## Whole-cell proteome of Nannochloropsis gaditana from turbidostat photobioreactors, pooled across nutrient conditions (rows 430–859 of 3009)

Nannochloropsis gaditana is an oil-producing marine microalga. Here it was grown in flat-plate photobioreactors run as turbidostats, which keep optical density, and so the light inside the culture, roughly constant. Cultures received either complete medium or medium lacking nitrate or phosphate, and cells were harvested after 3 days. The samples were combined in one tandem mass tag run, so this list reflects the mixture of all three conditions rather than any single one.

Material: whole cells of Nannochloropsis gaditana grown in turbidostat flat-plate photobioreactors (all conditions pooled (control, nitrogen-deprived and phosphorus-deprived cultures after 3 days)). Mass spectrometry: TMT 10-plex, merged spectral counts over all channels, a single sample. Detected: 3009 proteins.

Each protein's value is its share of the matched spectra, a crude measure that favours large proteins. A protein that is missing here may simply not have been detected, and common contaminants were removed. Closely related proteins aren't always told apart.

Protoporphyrinogen oxidase (PPX): 0.056%; Short-chain dehydrogenase reductase sdr (Naga_100105g17): 0.056%; Small nuclear ribonucleoprotein component (Snu114): 0.056%; Eukaryotic translation initiation factor 4g (Naga_100002g30): 0.056%; Light-harvesting protein (Naga_100056g15): 0.056%; Atp-dependent hsl protease atp-binding subunit hslu (Naga_100021g53): 0.054%; Short-chain dehydrogenase reductase sdr (Naga_100016g74): 0.054%; Protein transport protein Sec61 subunit beta (NGATSA_3027100): 0.054%; T-complex protein 1 subunit gamma (CCT3): 0.054%; Fumarylacetoacetate hydrolase (Naga_100005g32): 0.054%; Large subunit ribosomal protein L10e (RP-L10E): 0.054%; 30S ribosomal protein S2, chloroplastic (rps2): 0.054%; 31 kDa ribonucleoprotein (Naga_100612g2): 0.054%; Nadh-dependent fumarate reductase (Naga_100015g37): 0.054%; Saposin B-type domain-containing protein (NGATSA_3049300): 0.054%; Carboxyl transferase (Naga_100061g16): 0.054%; Uncharacterized protein (Naga_100018g22): 0.054%; Glycine cleavage system regulatory protein (Naga_100021g72): 0.054%.
Gdp-mannose-epimerase (Naga_100063g17): 0.054%; Large subunit ribosomal protein L26e (RP-L26E): 0.054%; Large subunit ribosomal protein L34e (RP-L34E): 0.054%; Uncharacterized protein (Naga_100135g15): 0.054%; 40s ribosomal protein s23 (Naga_100061g9): 0.054%; Uncharacterized protein (Naga_100003g139): 0.054%; Dihydrodipicolinate synthase (Naga_100082g5): 0.054%; Seryl-tRNA synthetase (SARS): 0.054%; Aspartate-semialdehyde dehydrogenase (Naga_100022g34): 0.054%; Armadillo-like helical (Naga_100021g54): 0.054%; Uncharacterized protein (Naga_101600g1): 0.054%; DNA-directed RNA polymerase subunit (Naga_100006g66): 0.052%; 60s ribosomal protein l24 (Naga_100026g22): 0.052%; Proliferating cell nuclear antigen (Naga_100145g17): 0.052%; Preprotein translocase subunit YidC (YIDC): 0.052%; Eukaryotic initiation factor 4a-iii (Naga_100214g8): 0.052%; Putative mitochondrial aspartate-glutamate transporter (Naga_100099g22): 0.052%; Putative xaa-pro aminopeptidase p (Naga_100013g76): 0.052%.
Large ribosomal subunit protein uL23c (rpl23): 0.052%; 40S ribosomal protein S12 (Naga_100108g19): 0.052%; Trehalose-6-phosphate synthase (TPS): 0.052%; Uncharacterized protein (Naga_100393g5): 0.052%; C-1-tetrahydrofolate cytoplasmic (Naga_100073g14): 0.052%; Acetyl-carboxylase alpha (Naga_101049g3): 0.052%; Putative small multi-drug export (Naga_100505g3): 0.052%; Uncharacterized protein (Naga_100039g31): 0.052%; Aps kinase atp sulfurlyase pyrophosphatase fusion protein (Naga_100004g164): 0.052%; Peroxisomal glycolate oxidase (GOX): 0.052%; Uncharacterized protein (Naga_100040g20): 0.052%; Light harvesting complex protein (Lhcv3): 0.052%; Succinate-semialdehyde dehydrogenase (Naga_100031g34): 0.052%; Cinnamyl alcohol dehydrogenase (Naga_100017g10): 0.052%; Proliferation-associated protein 2g4 (Naga_100119g4): 0.051%; Peptidase M16 (Naga_100079g9): 0.051%; Proteasome subunit beta type (Naga_100472g2): 0.051%; Obg-like ATPase 1 (Naga_100318g1): 0.051%.
50S ribosomal protein L13, chloroplastic (rpl13): 0.051%; Mitochondrial carrier domain-containing protein (NGATSA_3015000): 0.051%; Elongation factor tu (Sup35): 0.051%; Atp dependent rna helicase (Naga_100054g8): 0.051%; Uncharacterized conserved protein UCP033563 (Naga_100016g23): 0.051%; 26s proteasome regulatory atpase rpt4 (Naga_100061g24): 0.051%; Phosphoglycerate mutase (Naga_100011g26): 0.051%; Alpha-glucosidase ii (Naga_100017g38): 0.051%; DUF202 domain-containing protein (Naga_100415g2): 0.051%; DNA-directed RNA polymerase subunit beta (Naga_100071g5): 0.051%; Aspartate aminotransferase (Naga_100027g55): 0.051%; Ribosomal protein s16 (Naga_100010g88): 0.051%; Phosphoribosylpyrophosphate synthetase (Naga_100124g18): 0.051%; Ccr4-not transcription (Naga_100038g5): 0.051%; Ribosomal protein l30 (Naga_101276g1): 0.051%; Valyl-tRNA synthetase (NGATSA_3020800): 0.051%; Dihydrolipoamide acetyltransferase component of pyruvate dehydrogenase complex (DLAT): 0.051%; Polyadenylate-binding protein (Naga_101137g1): 0.051%.
Ribosomal protein l14 (Naga_100027g34): 0.051%; Sugar nucleotide epimerase (Naga_100154g10): 0.051%; Ribosomal protein s20 (Naga_100103g9): 0.051%; T-complex protein 1 subunit delta (Naga_100011g18): 0.051%; 26s proteasome subunit 4 (Naga_100104g13): 0.051%; Cell division protein (Naga_100098g5): 0.051%; Carboxyvinyl-carboxyphosphonate phosphorylmutase (Naga_100083g5): 0.051%; Uncharacterized protein (Naga_100055g12): 0.051%; Eukaryotic translation initiation factor 5A (Naga_100009g63): 0.049%; ATP synthase CF0 B'chain subunit II (atpG): 0.049%; Eukaryotic translation initiation factor isoform 1 (NGATSA_3001900): 0.049%; White (Naga_100079g18): 0.049%; Ribophorin ii family protein (RPN2): 0.049%; Replication protein a 70 kDa dna-binding subunit (Naga_100067g7): 0.049%; 26s proteasome non-atpase regulatory subunit 12 (Naga_100319g5): 0.049%; Uncharacterized protein (Naga_100163g9): 0.049%; Proteasome subunit alpha (Naga_100067g28): 0.049%; 3-oxoacyl-ACP synthase 3 (NGATSA_3010600): 0.049%.
Proteasome subunit beta type (Naga_100023g26): 0.049%; Glycosyl hydrolase (Naga_100037g22): 0.049%; ATP synthase F0 subunit 8 (atp8): 0.049%; Uncharacterized protein (NGA_0514700): 0.049%; Trans-2-enoyl-reductase (Naga_100016g22): 0.049%; Elongation factor p (Naga_100003g164): 0.049%; Fructose--bisphosphatase (XBP3): 0.049%; Amidophosphoribosyltransferase (Naga_100017g65): 0.049%; Adp-ribosylation factor (Arf1): 0.049%; 50S ribosomal protein L5, chloroplastic (rpl5): 0.049%; 40s ribosomal protein (Naga_100019g28): 0.047%; 50S ribosomal protein L20, chloroplastic (rpl20): 0.047%; Tautomerase (Naga_100053g19): 0.047%; Fructose--bisphosphatase (FBP): 0.047%; Light-harvesting protein (LHC10): 0.047%; Helicase at 25e (Naga_102560g1): 0.047%; Uncharacterized protein (Naga_100008g108): 0.047%; Glutathione peroxidase (Naga_100027g13): 0.047%.
Nadh dehydrogenase subunit 11 (Naga_100210g4): 0.047%; Trigger factor ribosome-binding bacterial domain-containing protein (NGATSA_3023900): 0.047%; NAD(P)-binding domain protein (Naga_100013g32): 0.047%; Acetylornithine aminotransferase (ARGD): 0.047%; 60s ribosomal protein l11 (Naga_100017g18): 0.047%; Threonine synthase (TS): 0.047%; T-complex protein 1 subunit alpha (NGA_0401201): 0.047%; Phosphoglycerate kinase (Naga_100064g4): 0.047%; Argininosuccinate lyase (ASL): 0.047%; Acetylornithine deacetylase (Naga_100107g7): 0.047%; Proline dehydrogenase (POX): 0.047%; Zinc finger, MYND-type (NGA_0212500): 0.047%; Pre-mRNA-processing factor 17 (CDC40): 0.047%; Obg-like ATPase 1 (Naga_100080g9): 0.047%; Udp-glucose pyrophosphorylase 2 (Naga_100013g89): 0.047%; Phosphatidylinositide phosphatase sac1 (NGA_0479700): 0.047%; Translation initiation factor 5B (NGATSA_3057300): 0.047%; rRNA 2'-O-methyltransferase fibrillarin (NGATSA_3011400): 0.047%.
Uncharacterized protein (Naga_100033g16): 0.047%; Uncharacterized protein (NGATSA_3016200): 0.047%; Cytochrome p450 (Naga_100005g26): 0.047%; Methylmalonate-semialdehyde dehydrogenase (Naga_100125g3): 0.047%; Beta-galactosidase (Naga_100168g6): 0.047%; ATP synthase subunit c, chloroplastic (atpH): 0.045%; Glutamine--fructose-6-phosphate aminotransferase [isomerizing] (Naga_100246g4): 0.045%; Protein transport protein sec61 subunit alpha (Naga_100171g15): 0.045%; Argo-Piwi (AGO1): 0.045%; Uncharacterized protein (Naga_100050g39): 0.045%; Malic enzyme (NGATSA_3021500): 0.045%; Cation-transporting ATPase (Naga_100140g11): 0.045%; NADH dehydrogenase (Ubiquinone) 1 alpha subcomplex 9 (NGATSA_3007600): 0.045%; Light-independent protochlorophyllide reductase subunit B (chlB): 0.045%; 50S ribosomal protein L22, chloroplastic (rpl22): 0.045%; Winged helix-turn-helix transcription repressor (Naga_100236g4): 0.045%; Asparaginyl-trna synthetase (ASNRS): 0.045%; Aspartate aminotransferase (AAT): 0.045%.
Acetyl-coenzyme A synthetase (Naga_100028g54): 0.045%; Aldo-keto reductase (Naga_100011g89): 0.045%; Ig domain protein group 1 domain protein (Naga_100006g48): 0.045%; 3-hydroxyacyl-CoA dehydrogenase (HADH): 0.045%; Peroxiredoxin-2e-chloroplastic (prx): 0.045%; Cytochrome b6 (petB): 0.045%; Inositol-3-phosphate synthase (Naga_100024g61): 0.045%; Signal peptide peptidase (Naga_100001g124): 0.045%; Elongation factor tu (Naga_100710g1): 0.045%; Purple acid phosphatase (Naga_100397g3): 0.045%; Uncharacterized protein (Naga_100561g2): 0.045%; Large ribosomal subunit protein eL22 (Naga_100118g14): 0.045%; Thioredoxin f (NGA_0042902): 0.045%; Mg-protoporphyrin ix methyl transferase (PPMT): 0.045%; Nucleolar protein 56 (NOP56): 0.045%; Serine hydroxymethyltransferase (GLYM2): 0.045%; Uncharacterized protein (Naga_100041g24): 0.045%; Proteasome subunit alpha type (Naga_100014g43): 0.045%.
5-3 exoribonuclease 1 (Naga_100015g46): 0.043%; Anthranilate synthase (AS): 0.043%; Glucokinase (Naga_100119g19): 0.043%; Thioredoxin reductase (NADPH) (TRXB): 0.043%; 50S ribosomal protein L11, chloroplastic (rpl11): 0.043%; Mitochondrial trna import complex (Naga_100002g111): 0.043%; Lysine--tRNA ligase (NGATSA_3008800): 0.043%; Hypersensitive-induced response protein (Naga_100196g11): 0.043%; Ribosome recycling factor (Naga_100016g21): 0.043%; Callose synthase 5 (Naga_100114g16): 0.043%; Isoleucyl-trna synthetase (ILERS): 0.043%; Asparaginyl-trna synthetase (Naga_100026g49): 0.043%; Acetolactate synthase (ilvB): 0.043%; Far upstream element binding protein 3 (Naga_100152g10): 0.043%; Proteasome subunit alpha type 5 (Naga_100300g2): 0.043%; Intron-binding protein aquarius (Naga_100271g3): 0.043%; Putative ubiquitin carboxyl-terminal hydrolase faf-x isoform 2 (Naga_100069g8): 0.043%; 50S ribosomal protein L19 (rpl19): 0.043%.
Thioredoxin (Naga_100044g8): 0.043%; Protein fucoxanthin chlorophyll a c protein (NGATSA_3023200): 0.043%; Large subunit ribosomal protein L10 (NGATSA_3024500): 0.043%; Uncharacterized protein (NGA_0689200): 0.043%; ABC transporter protein in ATPase operon (sufC): 0.043%; Alternative oxidase (Naga_100568g3): 0.043%; Eukaryotic translation initiation factor 3 subunit B (Naga_100279g4): 0.043%; Voltage-dependent anion-selective channel protein 2 (Naga_100034g25): 0.043%; Abc transporter (Naga_100145g11): 0.043%; H-or na-translocating f-v-type and a-type atpase (F-atpase) superfamily (Naga_100011g39): 0.043%; Nad-dependent epimerase dehydratase (Naga_100279g6): 0.043%; Ammonium transporter (Naga_100099g15): 0.043%; Translation initiation factor if-2 (PTIF2): 0.043%; Polyribonucleotide nucleotidyltransferase (NGATSA_3013500): 0.041%; Nad-dependent epimerase dehydratase (NGA_0096400): 0.041%; Poly binding protein 8 (Naga_100129g1): 0.041%; Peptidyl-prolyl cis-trans isomerase (Naga_100020g62): 0.041%; Dolichyl-diphosphooligosaccharide--protein glycosyltransferase subunit 1 (RPN1): 0.041%.
Lipid droplet surface protein (Naga_100086g4): 0.041%; Peptidyl-prolyl cis-trans isomerase fkbp2-like protein (NGA_0194100): 0.041%; 50s ribosomal protein l21 (NGATSA_2035000): 0.041%; Hsp90-like protein (Naga_100010g78): 0.041%; Arachidonate 5-lipoxygenase (ALOX5): 0.041%; Glycyl-trna synthetase (Naga_100019g75): 0.041%; NAD(P)-binding domain protein (Naga_100136g18): 0.041%; Cupin 4 family protein (Naga_100014g7): 0.041%; Cytochrome p450 hydroxylase (Naga_100013g92): 0.041%; Elongation factor 3 (Naga_100078g15): 0.041%; Fumarate hydratase (Naga_100003g62): 0.041%; Translationally controlled tumor protein (NGA_0147902): 0.041%; Uricase (Naga_100026g15): 0.041%; Glutathione s-transferase (Naga_100003g64): 0.041%; Beta-glucan-binding protein (Naga_100042g33): 0.041%; Serine protease (Naga_100669g2): 0.041%; Uncharacterized protein (NGA_0673800): 0.041%; AP-1 complex subunit beta-1 (AP1B1): 0.041%.
Alkyl sulfatase or beta-lactamase (Naga_100017g75): 0.041%; 3-ketoacyl-mitochondrial (Naga_100042g8): 0.041%; Thioredoxin domain protein (NGA_0271420): 0.041%; Acylaminoacyl peptidase (Naga_100205g8): 0.041%; 40s ribosomal protein s10 (Naga_100140g4): 0.041%; Acyl dehydratase (Naga_100049g34): 0.041%; Uncharacterized protein (Naga_100016g61): 0.041%; Endothelial monocyte-activating polypeptide ii pro-emap ii family protein (Naga_100004g19): 0.041%; Translational activator (Naga_100096g11): 0.041%; Polyketide synthase (Naga_100007g48): 0.041%; Glycerol-3-phosphate o-acyltransferase (Naga_100106g21): 0.041%; Tetratricopeptide repeat-containing protein (Naga_100115g20): 0.041%; Electron transfer flavoprotein-ubiquinone oxidoreductase, mitochondrial (Naga_100029g6): 0.041%; Had-superfamily subfamily iia hydrolase (Naga_100001g3): 0.041%; 26s proteasome regulatory subunit n7 (Naga_100009g61): 0.041%; Glucose-6-phosphate 1-dehydrogenase (G6PDH): 0.041%; 2-isopropylmalate synthase (IPMS2): 0.041%; The actin binding protein cofilin-like protein (Naga_100187g6): 0.041%.
Cytochrome c oxidase subunit vb (Naga_100001g147): 0.041%; Uncharacterized protein (Naga_100005g106): 0.039%; 40S ribosomal protein S24 (Naga_100710g2): 0.039%; Glutamyl-trna synthetase (GLURS): 0.039%; RNA helicase, DEAD-box type (Naga_100082g22): 0.039%; Photosystem I reaction center subunit IV (psaE): 0.039%; Uncharacterized protein (NGA_0624300): 0.039%; Rab gtpase (Naga_100059g6): 0.039%; 40s ribosomal protein (Naga_100012g76): 0.039%; Delta-1-pyrroline-5-carboxylate dehydrogenase 1 protein (Naga_102301g1): 0.039%; Glutamate decarboxylase (Naga_100805g1): 0.039%; Aminopeptidase-like 1 (Naga_100005g129): 0.039%; Peptidylprolyl isomerase (Naga_100016g72): 0.039%; 50S ribosomal protein L18, chloroplastic (rpl18): 0.039%; Photosystem ii oxygen evolving complex protein (Naga_100119g18): 0.039%; Amine oxidase domain-containing protein (Naga_100112g20): 0.039%; Methionyl-trna synthetase (MetRS): 0.039%; Transmembrane 9 superfamily member (Naga_100123g7): 0.039%.
Lectin, mannose-binding 2 (NGATSA_3016100): 0.039%; Selenium binding protein (Naga_100114g7): 0.039%; Violaxanthin de-epoxidase (VDE): 0.039%; Methylenetetrahydrofolate dehydrogenase (Naga_100064g3): 0.039%; Stomatin prohibitin-family membrane protease subunit (Naga_100006g80): 0.039%; Peptidyl-prolyl cis-trans isomerase cyclophilin type (Naga_100022g9): 0.039%; Ap-2 complex subunit (Naga_100068g26): 0.039%; Uncharacterized protein (NGA_0067902): 0.039%; C2h2 zinc-finger protein (NGA_0207910): 0.039%; Alcohol dehydrogenase (NADP+) (NGATSA_3018700): 0.039%; GrpE (NGA_0377600): 0.039%; 3-hydroxyisobutyrate dehydrogenase (MMSB): 0.039%; Histidinol dehydrogenase (HDH): 0.039%; Myosin light chain kinase (NGA_0239710): 0.039%; 26s protease regulatory subunit 8 (Naga_100011g23): 0.039%; NAD(P)-binding domain-containing protein (NGATSA_3008300): 0.039%; 5-oxoprolinase (Naga_100002g98): 0.039%; Uncharacterized protein (Naga_100177g13): 0.039%.
Uncharacterized protein (Naga_100177g17): 0.039%; Aminotransferase class-iii (Naga_100002g26): 0.039%; Pyridoxamine 5-phosphate oxidase-related fmn-binding protein (Naga_100120g6): 0.039%; Multidrug resistance protein abc superfamily (Naga_100870g2): 0.039%; 1-deoxy-D-xylulose-5-phosphate synthase (DXS): 0.039%; Uncharacterized AAA domain-containing protein ycf46 (ycf46): 0.037%; Vacuolar protein sorting-associated protein 35 (NGATSA_2076300): 0.037%; Nad-dependent epimerase dehydratase (Naga_100093g18): 0.037%; Chalcone isomerase-like protein (CHI): 0.037%; Lipolytic protein g-d-s-l family (NGA_0427500): 0.037%; DNA-directed RNA alpha subunit (rpoA): 0.037%; Cellulase 2 (Naga_100045g12): 0.037%; Uncharacterized protein (NGA_0170500): 0.037%; Putative oxidoreductase ycsn (Naga_100043g16): 0.037%; Pentapeptide repeat protein (Naga_100056g38): 0.037%; Thioredoxin (Naga_100013g39): 0.037%; GTP:AMP phosphotransferase, mitochondrial (Naga_100002g130): 0.037%; Elongation factor ef-3 (Naga_100078g16): 0.037%.
Long-chain acyl-synthetase 7 (Naga_100649g1): 0.037%; Eukaryotic initiation factor 3 p66 subunit (EIF3d): 0.037%; Glycoside hydrolase-type carbohydrate-binding protein (Naga_100002g7): 0.037%; Light-harvesting protein (Naga_100641g3): 0.037%; Peptidase m50 (Naga_100009g94): 0.037%; Uncharacterized protein (NGA_0179202): 0.037%; K8YSM9: 0.037%; Nadh dehydrogenase (Naga_100003g74): 0.037%; GDP-L-fucose synthetase (Naga_100048g33): 0.037%; 50S ribosomal protein L14, chloroplastic (rpl14): 0.037%; Dnaj-like protein (Naga_100207g10): 0.037%; 50s ribosomal protein l17 (Naga_100504g2): 0.037%; Imidazole glycerol phosphate synthase subunit hish (HISF): 0.037%; Abc transporter atp-binding protein (Naga_100080g16): 0.037%; Phenylalanyl-trna synthetase (Naga_100002g38): 0.037%; Poly + rna transport protein (Naga_100218g10): 0.037%; Dolichyl-diphosphooligosaccharide--protein glycosyltransferase 48 kDa subunit (OST48): 0.037%; Peptidase aspartic (Naga_100393g2): 0.037%.
Chaperone protein (NGA_0613000): 0.037%; Nad-dependent epimerase dehydratase (NGA_0499501): 0.037%; Peptidyl-prolyl cis-trans isomerase cyclophilin type (Naga_100005g118): 0.037%; 20S proteasome subunit alpha 2 (NGATSA_3026600): 0.037%; Cytochrome c1 heme protein (Naga_100051g28): 0.037%; Transmembrane protein (Naga_100052g8): 0.037%; Uncharacterized protein (NGA_0252402): 0.037%; Pyrroline-5-carboxylate reductase (Naga_100033g35): 0.037%; ABC transporter (ycf24): 0.037%; Ef-1 guanine nucleotide exchange domain-containing (Naga_100010g89): 0.035%; 30S ribosomal protein S13, chloroplastic (rps13): 0.035%; Inorganic pyrophosphatase (Naga_100048g20): 0.035%; Rna binding protein (Naga_100002g68): 0.035%; 60s ribosomal protein l23 (Naga_101283g2): 0.035%; Dj-1 family protein (NGA_0546600): 0.035%; Ethylene-inducible protein (Naga_100043g37): 0.035%; NADH dehydrogenase (Ubiquinone) Fe-S protein 8 (NDUFS8): 0.035%; Uncharacterized protein (Naga_100133g13): 0.035%.
Vacuolar (H+)-ATPase G subunit (Naga_100002g55): 0.035%; Glyceraldehyde-3-phosphate dehydrogenase (Naga_100001g58): 0.035%; 30s ribosomal protein s15 (Naga_100070g2): 0.035%; Uncharacterized protein (Naga_100005g121): 0.035%; Nucleolar protein expressed (Naga_100186g2): 0.035%; Malic enzyme (Naga_100014g76): 0.035%; Amine oxidase (Naga_100118g4): 0.035%; Putative chromatin remodelling complex atpase chain (Naga_100040g1): 0.035%; YbaB-like DNA-binding protein (Naga_100043g29): 0.035%; Ubiquitin conjugation factor E4 B (UBE4B): 0.035%; Ferredoxin nitrite reductase (NIRA): 0.035%; 50S ribosomal protein L29 (rbcl29): 0.035%; Selenoprotein o (NGATSA_3016700): 0.035%; PDZ domain protein (Naga_100013g8): 0.035%; Glutamate decarboxylase (GADB): 0.035%; Rnp-1 like rna-binding protein (Naga_100040g17): 0.035%; 60s ribosomal protein l37a (Naga_100003g42): 0.035%; Aldehyde dehydrogenase (Naga_100154g13): 0.035%.
Retinal pigment epithelial membrane protein (Naga_100022g32): 0.035%; Tropinone reductase (Naga_100050g18): 0.035%; Peptidase d (Naga_100025g65): 0.035%; Transcriptional regulator TACO1-like protein (Naga_100020g8): 0.035%; Glycosyl hydrolase (NGA_0244600): 0.035%; Mitochondrial protein import receptor tom70 (NGATSA_3015400): 0.035%; RNA binding protein (Naga_100048g5): 0.035%; Small gtp-binding protein (Rab6): 0.035%; Choline dehydrogenase (Naga_100105g4): 0.035%; Glutathione s-transferase (GST): 0.035%; Alcohol dehydrogenase zinc-binding domain protein (NGA_0487100): 0.035%; Hypersensitive-induced response protein (Naga_100019g59): 0.035%; Putative chloroplastic-like protein (Naga_100020g25): 0.035%; NADH dehydrogenase subunit 7 (nd7): 0.035%; Chaperonin 10 (NGA_0045802): 0.035%; Peptide chain release factor 1 (Naga_100152g12): 0.035%; Phosphate transporter (NGA_0094700): 0.035%; Udp-glucose 4-epimerase (UGE): 0.035%.
4-hydroxy-3-methylbut-2-enyl diphosphate reductase (IDS): 0.035%; Fumarate hydratase (Naga_100031g3): 0.035%; 30s ribosomal protein s5 (Naga_100004g87): 0.035%; Elongation factor G, mitochondrial (NGATSA_3009900): 0.035%; Prolyl-trna synthetase (Naga_100050g6): 0.035%; Homoserine kinase (Naga_100035g25): 0.035%; Atp synthase subunit delta (Naga_100038g29): 0.035%; Arginyl-trna synthetase (ARGRS): 0.035%; Abc1 protein kinase (Naga_100001g206): 0.035%; Clathrin-adaptor gamma chain (Naga_100054g3): 0.035%; Dnaj-like sec63 (Naga_100006g57): 0.033%; Leucyl-trna synthetase (Naga_100001g125): 0.033%; Malate cytoplasmic isoform 2 (Naga_100008g23): 0.033%; Rab gdp dissociation inhibitor alpha (GDIC1): 0.033%; Glycosyl hydrolase family 1 (Naga_100069g10): 0.033%; Alcohol dehydrogenase GroES-like protein (Naga_100041g29): 0.033%; Light harvesting complex protein (NGA_0567402): 0.033%; Uncharacterized protein (Naga_100850g2): 0.033%.
Ubiquitin-activating enzyme e1 (Naga_100003g37): 0.033%; ATP-dependent Clp protease proteolytic subunit (Naga_100005g83): 0.033%; 40s ribosomal protein s26 (Naga_100059g16): 0.033%; Uncharacterized protein (NGA_0121000): 0.033%; Glyceraldehyde-3-phosphate dehydrogenase (Naga_100257g1): 0.033%; Chromodomain-helicase-dna-binding protein 7 (Naga_100140g5): 0.033%; Atpase family aaa domain-containing protein 3 (NGA_0333300): 0.033%; Gamma-coat protein (NGATSA_3024000): 0.033%; Uncharacterized protein (Naga_100008g15): 0.033%; Helicase-associated domain protein (Naga_100033g25): 0.033%; Uncharacterized protein (Naga_100247g5): 0.033%; Urease accessory protein ureg (Naga_100020g64): 0.033%; D-3-phosphoglycerate dehydrogenase (PGDH): 0.033%; Haloacid dehalogenase-like hydrolase domain-containing protein (Naga_100006g87): 0.033%; Dolichyl-diphosphooligosaccharide--protein glycosyltransferase (NGATSA_3013000): 0.033%; Pyruvate kinase (Naga_100035g36): 0.033%; Aureochrome1-like protein (AUR3): 0.033%; Proteasome subunit beta type (PSMB7): 0.033%.
Hydrolase (Naga_101026g1): 0.033%; Glycine-rich protein (Naga_100339g1): 0.033%; Alcohol dehydrogenase (Naga_100049g35): 0.033%; Peptide methionine sulfoxide reductase (msr): 0.033%; Nucleoside diphosphate kinase (Naga_100001g189): 0.033%; Ubiquitin carboxyl-terminal hydrolase (NGATSA_3022800): 0.033%; Uncharacterized protein (Naga_100016g30): 0.033%; Dnaj subfamily b member 4 (Naga_100015g77): 0.033%; 3-isopropylmalate dehydrogenase (Naga_101273g1): 0.033%; Gdp-mannose-dehydratase (Naga_100691g3): 0.033%; Sulfide:quinone oxidoreductase, mitochondrial (Naga_100106g13): 0.033%; Phosphate metabolism protein 7 (Naga_100007g21): 0.033%; 30S ribosomal protein S9, chloroplastic (rps9): 0.033%; Uncharacterized protein (Naga_100406g12): 0.033%; Protein transport protein sec23a (SEC23): 0.033%; Leucyl aminopeptidase (Naga_101059g1): 0.033%; Mannitol dehydrogenase (Naga_100079g17): 0.033%; Nitrate reductase (Naga_100699g1): 0.033%.
Uncharacterized protein (Naga_100008g64): 0.033%; Alanine aminotransferase (Naga_100127g11): 0.033%; Ribosomal protein l23 (Naga_100025g57): 0.031%; Uncharacterized protein (Naga_101756g1): 0.031%; Endoribonuclease l-psp (Naga_100077g4): 0.031%; Uncharacterized protein (NGA_0681310): 0.031%; Small ribosomal subunit protein uS11c (rps11): 0.031%; Trimeric LpxA (Naga_100187g5): 0.031%; Gtp-binding protein sar1 (Naga_100004g84): 0.031%; Uncharacterized protein (Naga_101450g1): 0.031%; Imp-gmp specific 5 nucleotidase (NGA_0623000): 0.031%; Conserved hypothetical plastid protein Ycf54 (ycf54): 0.031%; Ubiquitin-like domain-containing protein (Naga_100075g3): 0.031%; Mitochondrial protein translocase family (Naga_100124g12): 0.031%; Aldehyde dehydrogenase (Naga_100048g7): 0.031%; Peptide methionine sulfoxide reductase b5 (Naga_100010g75): 0.031%.